Title: NUP107 – Nuclear pore complex protein, Bos taurus

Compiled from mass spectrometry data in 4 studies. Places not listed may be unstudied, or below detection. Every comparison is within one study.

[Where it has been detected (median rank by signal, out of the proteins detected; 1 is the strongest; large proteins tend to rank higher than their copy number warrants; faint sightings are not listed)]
  kidney  #2700 of 5200 (1 study)
  myoblasts  #2600 of 4800 (1 study)
  testis  #2700 of 4400 (1 study)
  anterior pituitary  #2600 of 3800 (1 study)